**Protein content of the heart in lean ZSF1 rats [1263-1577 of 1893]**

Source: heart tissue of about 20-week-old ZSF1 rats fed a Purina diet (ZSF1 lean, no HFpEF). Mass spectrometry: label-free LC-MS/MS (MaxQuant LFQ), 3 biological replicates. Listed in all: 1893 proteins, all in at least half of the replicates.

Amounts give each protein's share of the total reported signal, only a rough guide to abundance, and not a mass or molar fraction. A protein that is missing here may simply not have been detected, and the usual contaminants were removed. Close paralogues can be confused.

| Gene name | Protein id | Amount (ppm) |
| --- | --- | --- |
| Mmab | M0R959 | 21 |
| Stat3 | P52631 | 21 |
| Sec24c | A0A0G2JZF0 | 21 |
| Sbds | Q5RK30 | 21 |
| Agrn | P25304 | 21 |
| Prdx4 | Q9Z0V5 | 21 |
| Ablim2 | Q6KC51 | 21 |
| Col5a1 | Q9JI03 | 21 |
| Rad23b | Q4KMA2 | 21 |
| Eif4b | Q5RKG9 | 21 |
| Tango2 | D3ZY86 | 21 |
| Eif3d | Q6AYK8 | 20 |
| Ppp1r3a | D3ZM60 | 20 |
| Ptcd3 | D3ZGM1 | 20 |
| Hnrnpf | Q794E4 | 20 |
| Ecsit | Q5XIC2 | 20 |
| Usp15 | Q9R085 | 20 |
| Cdc42 | Q8CFN2 | 20 |
| Rpl35a | P04646 | 20 |
| Rhot1 | A1L1L6 | 20 |
| Rps25 | P62853 | 20 |
| Ndufb7 | D3ZLT1 | 20 |
| Isca2 | D4A4L5 | 20 |
| Higd1a | Q8VH49 | 20 |
| Rps19 | P17074 | 20 |
| Lars2 | A0A0G2K9E5 | 20 |
| Scamp3 | E9PTW1 | 20 |
| Q642A4 | Q642A4 | 20 |
| Dhrs7c | D3ZGP9 | 20 |
| Nln | P42676 | 20 |
| Gsta4 | P14942 | 20 |
| Picalm | O55012 | 20 |
| Elavl1 | B5DF91 | 20 |
| Pnpo | O88794 | 20 |
| Tinagl1 | Q9EQT5 | 20 |
| Tomm70 | Q75Q39 | 20 |
| Bzw2 | Q9WTT7 | 19 |
| Rpl3 | P21531 | 19 |
| Mat2a | P18298 | 19 |
| Fbp2 | Q9Z1N1 | 19 |
| Csnk2a1 | P19139 | 19 |
| Acp6 | Q4FZU0 | 19 |
| Ccdc51 | Q5PPN7 | 19 |
| Snx27 | Q8K4V4 | 19 |
| Acyp1 | D4A6X4 | 19 |
| Myom3 | D4A228 | 19 |
| Akap1 | D4A9M6 | 19 |
| Stoml2 | Q4FZT0 | 19 |
| Armc1 | B0BN83 | 19 |
| Psmd13 | B0BN93 | 19 |
| Retsat | Q8VHE9 | 19 |
| Fam120a | D4AB03 | 19 |
| Sec23a | A0A0G2JZM2 | 19 |
| Timm23 | O35093 | 19 |
| Plbd1 | Q5U2V4 | 19 |
| Cdc37 | Q63692 | 19 |
| Capza1 | B2GUZ5 | 19 |
| Aars1 | P50475 | 19 |
| Purb | Q68A21 | 19 |
| Phldb1 | Q63312 | 19 |
| Foxred1 | D3ZEH2 | 19 |
| Apoh | P26644 | 18 |
| Mapkapk2 | F1M9C0 | 18 |
| Grb14 | O88900 | 18 |
| Nhlrc2 | D3ZLM5 | 18 |
| Sdcbp | Q9JI92 | 18 |
| Chordc1 | D4A4T9 | 18 |
| Shmt2 | Q5U3Z7 | 18 |
| Csde1 | P18395 | 18 |
| Tmem70 | D3Z946 | 18 |
| Cops5 | F7EUU4 | 18 |
| Ubap2l | A0A0G2JYC6 | 18 |
| Blvra | P46844 | 18 |
| Ptpmt1 | P0C089 | 18 |
| Sqor | B0BMT9 | 18 |
| Ighm | F1LPW0 | 18 |
| Naxe | B0BNM1 | 18 |
| Arhgap1 | D4A6C5 | 18 |
| Ppfibp1 | A0A0G2K781 | 18 |
| Phka1 | Q64649 | 17 |
| Vwa1 | Q642A6 | 17 |
| Camk2g | P11730 | 17 |
| Nudt13 | M0R515 | 17 |
| Scarb2 | P27615 | 17 |
| Mrps22 | Q0D2L2 | 17 |
| Eif3l | G3V7G9 | 17 |
| Abce1 | D3ZD23 | 17 |
| Ubr4 | Q2TL32 | 17 |
| H2az1 | P0C0S7 | 17 |
| Eif2s2 | Q6P685 | 17 |
| Btf3 | Q5U3Y8 | 17 |
| Rpl10a | P62907 | 17 |
| Adprhl1 | Q5XIB3 | 17 |
| Hdgf | Q8VHK7 | 17 |
| Cul3 | B5DF89 | 17 |
| Popdc2 | Q6P722 | 17 |
| Rps12 | P63324 | 17 |
| Pls3 | Q63598 | 17 |
| Oplah | P97608 | 17 |
| Arcn1 | Q66H80 | 17 |
| Cul1 | B1WBY1 | 17 |
| Coro1a | Q91ZN1 | 17 |
| Tbcb | Q1RP74 | 17 |
| Postn | A0A097BW25 | 17 |
| Apoa4 | P02651 | 17 |
| Dlg1 | Q62696 | 17 |
| Appl1 | D3ZWA8 | 17 |
| Npepl1 | D4A3E2 | 17 |
| Ckap4 | D3ZH41 | 16 |
| Ap3b1 | D3ZIF5 | 16 |
| Rpl37a | P61515 | 16 |
| Add3 | Q62847 | 16 |
| Dap3 | F7EZZ0 | 16 |
| Cd151 | Q9QZA6 | 16 |
| Cul4a | B2RYJ3 | 16 |
| Cavin3 | Q9Z1H9 | 16 |
| Cops4 | Q68FS2 | 16 |
| Rpl24 | P83732 | 16 |
| Kpna3 | Q56R18 | 16 |
| Bag6 | Q6MG49 | 16 |
| Ogdhl | D3ZQD3 | 16 |
| Mtm1 | Q6AXQ4 | 16 |
| Esyt1 | Q9Z1X1 | 16 |
| Tpd52l2 | Q6PCT3 | 16 |
| Wipi1 | B2RYM2 | 16 |
| Adhfe1 | Q4QQW3 | 16 |
| Gnpda1 | M0RCH5 | 16 |
| Atp6v1h | A0A0G2K9J2 | 16 |
| Itgb1bp2 | D3ZW59 | 16 |
| Prmt1 | Q63009 | 16 |
| Mt-atp6 | P05504 | 16 |
| Cops6 | D3ZI16 | 16 |
| Metap2 | P38062 | 16 |
| Strn3 | P58405 | 16 |
| Stxbp3 | Q99PV2 | 15 |
| Usp9x | A0A0G2K2C7 | 15 |
| Dsc2 | A0A0G2K3I3 | 15 |
| Ttc38 | D4ACL2 | 15 |
| Myadm | Q6VBQ5 | 15 |
| Pcyox1 | Q99ML5 | 15 |
| Septin9 | Q9QZR6 | 15 |
| Tom1l2 | A0A0G2K9L2 | 15 |
| Impa1 | P97697 | 15 |
| Sirt3 | C6ZII9 | 15 |
| Hnrnph2 | Q6AY09 | 15 |
| Uap1 | D3ZF39 | 15 |
| Ambp | Q64240 | 15 |
| Kyat1 | Q08415 | 15 |
| Ptges3 | P83868 | 15 |
| Gls | P13264 | 15 |
| Tmed2 | Q63524 | 15 |
| Tubb3 | Q4QRB4 | 15 |
| Clpp | M0RAD5 | 15 |
| Mfn2 | Q8R500 | 15 |
| Nans | B1WC26 | 15 |
| Gfm2 | Q5BJP6 | 15 |
| Psmd12 | Q5XIC6 | 15 |
| Epdr1 | Q5XII0 | 15 |
| Adprs | B0K017 | 15 |
| Kng1 | P08934 | 14 |
| Gcn1 | F1LRI5 | 14 |
| Ppid | Q6DGG0 | 14 |
| Serpind1 | Q64268 | 14 |
| Ace | P47820 | 14 |
| Cfh | F1M983 | 14 |
| Srsf1 | D4A9L2 | 14 |
| Dhrs7 | D4A0T8 | 14 |
| Lgals5 | P47967 | 14 |
| LOC681355 | F1M1A6 | 14 |
| Sco1 | G3V985 | 14 |
| Nsf | Q9QUL6 | 14 |
| Stx12 | G3V7P1 | 14 |
| Vps13a | D4A899 | 14 |
| Memo1 | Q4QQR9 | 14 |
| Susd2 | A0A0G2K0Q8 | 14 |
| Rad23a | Q5XFX7 | 14 |
| Srsf7 | D4A720 | 14 |
| Eif5b | B2GUV7 | 14 |
| Rpl27a | P18445 | 14 |
| Tpmt | Q9Z0T0 | 14 |
| Pon1 | P55159 | 14 |
| Hsdl1 | Q4V8B7 | 14 |
| Vps36 | P0C0A2 | 14 |
| Rtca | Q68FS8 | 14 |
| Uggt1 | Q9JLA3 | 14 |
| Slirp | D4A4W6 | 14 |
| Prepl | Q5HZA6 | 14 |
| Hars2 | F1M9C9 | 13 |
| Snrpd1 | B2RZB7 | 13 |
| Cyb5a | P00173 | 13 |
| U2af2 | F2Z3T9 | 13 |
| Tom1 | Q5XI21 | 13 |
| Smpx | Q925F0 | 13 |
| Cds2 | Q91XU8 | 13 |
| Gstm5 | Q9Z1B2 | 13 |
| Rps28 | P62859 | 13 |
| Cul2 | A0A0G2K761 | 13 |
| Pgp | D3ZDK7 | 13 |
| Capn1 | P97571 | 13 |
| Ktn1 | D4A4Z9 | 13 |
| Tfrc | Q99376 | 13 |
| Atp5if1 | Q03344 | 13 |
| Akt1 | P47196 | 13 |
| Myl7 | F1M7K3 | 13 |
| Rab11fip5 | A0A0G2K1W1 | 13 |
| Itpa | D3ZW55 | 13 |
| Inpp1 | Q5RJK6 | 12 |
| Trim55/Trim63 | Q5PQN5 | 12 |
| Slc30a9 | D3ZWW5 | 12 |
| Serpinf2 | F7FHF3 | 12 |
| LOC501282 | M0R3V4 | 12 |
| Dhx9 | D4A9D6 | 12 |
| Serping1 | Q6P734 | 12 |
| Myo1b | Q05096 | 12 |
| Ipo7 | D4AE96 | 12 |
| Acot11 | F1LX28 | 12 |
| Lpp | Q5XI07 | 12 |
| Lamtor1 | Q6P791 | 12 |
| Isoc2b | M0RAK2 | 12 |
| Herc4 | Q5PQN1 | 12 |
| Cd34 | B1PLB1 | 12 |
| Lrrfip2 | Q4V7E8 | 12 |
| Ppat | P35433 | 12 |
| Arpc1b | O88656 | 12 |
| Pxmp2 | Q07066 | 12 |
| Gstm7 | A0A0G2K4U2 | 12 |
| Cops2 | P61203 | 12 |
| Nubp2 | Q68FS1 | 12 |
| Ide | P35559 | 12 |
| Yars1 | Q4KM49 | 12 |
| Psmd14 | Q4V8E2 | 12 |
| Rpl31 | P62902 | 12 |
| Sars2 | D3ZM09 | 12 |
| Sacm1l | Q9ES21 | 12 |
| Mroh1 | A0A0G2JV05 | 12 |
| Mipep | Q01992 | 12 |
| Psmb2 | P40307 | 12 |
| Fry | A0A0G2K749 | 12 |
| Utrn | G3V7L1 | 12 |
| Tmem256 | F1LYI7 | 11 |
| Sars1 | Q6P799 | 11 |
| Usp24 | F1LSM0 | 11 |
| Pnpla8 | D3ZRC4 | 11 |
| Prob1 | F1M6Z4 | 11 |
| Pithd1 | D4ABS5 | 11 |
| Cox15 | D4A414 | 11 |
| Atpaf2 | D3ZTW7 | 11 |
| Fam185a | M0RDY2 | 11 |
| Anxa7 | Q6IRJ7 | 11 |
| Slc25a34 | Q5XIF9 | 11 |
| Maip1 | Q6AY04 | 11 |
| Emc1 | D4A994 | 11 |
| Cyfip1 | D4A8H8 | 11 |
| Gbp1 | D3ZKU6 | 11 |
| Mtres1 | M0R7R2 | 11 |
| Elp1 | Q8VHU4 | 11 |
| Mrps9 | B0BN68 | 11 |
| C1h19orf12 | D3ZWS2 | 11 |
| Nme1 | Q05982 | 11 |
| Tpp1 | Q9EQV6 | 11 |
| Clic5 | Q9EPT8 | 11 |
| Sri | B0BNJ1 | 11 |
| Fundc1 | Q5BJS4 | 11 |
| Coasy | Q5XIA5 | 11 |
| Pdlim3 | Q66HS7 | 11 |
| Dhrs11 | G3V978 | 11 |
| Cyb5r1 | Q5EB81 | 11 |
| Vps26b | B1WBS4 | 11 |
| Rbbp7 | Q71UF4 | 11 |
| Vcan | Q9ERB4 | 11 |
| Tbc1d4 | D3Z881 | 11 |
| Vwa5a | Q75WE7 | 11 |
| Rps13 | P62278 | 11 |
| Abcb10 | Q5FVL8 | 11 |
| Rpl34 | P11250 | 11 |
| Rras | D3Z8L7 | 11 |
| Lman2 | B0BNG3 | 11 |
| P02761 | P02761 | 11 |
| Mapk3 | P21708 | 11 |
| P20767 | P20767 | 11 |
| Arl1 | P61212 | 11 |
| Map2k4 | F1LP57 | 11 |
| Ap1m1 | Q32Q06 | 11 |
| Homer1 | Q9Z214 | 11 |
| Bclaf1 | B1WC16 | 11 |
| Myl12b/Rlc-a/Myl9 | P18666 | 11 |
| Abca8a | D3ZXD2 | 11 |
| Lmnb2 | D3ZLC1 | 11 |
| Bcap31 | Q6AY58 | 10 |
| Mrps11 | D4A040 | 10 |
| Arpc4 | B2RZ72 | 10 |
| Skp1 | Q6PEC4 | 10 |
| Tmed7 | D3ZTX0 | 10 |
| Sar1b | Q5HZY2 | 10 |
| Pgls | P85971 | 10 |
| Coro1b | O89046 | 10 |
| Amacr | P70473 | 10 |
| Map3k20 | D4AE17 | 10 |
| Tppp | D3ZQL7 | 10 |
| Cacybp | Q6AYK6 | 10 |
| Rrad | G3V7K9 | 10 |
| Spag9 | E9PSJ4 | 10 |
| Cd47 | P97829 | 10 |
| Nars1 | F1LPV0 | 10 |
| Fbxo40 | F1LXQ1 | 10 |
| Map2k3 | B1H230 | 10 |
| Echdc3 | Q3MIE0 | 10 |
| Rpl38 | P63174 | 9.9 |
| Erp44 | Q5VLR5 | 9.8 |
| Ruvbl1 | P60123 | 9.8 |
| Grb2 | P62994 | 9.8 |
| Snrpd3 | M0R907 | 9.8 |
| Prkab1 | P80386 | 9.7 |
| Yars2 | Q5I0L3 | 9.6 |
| Asrgl1 | Q8VI04 | 9.6 |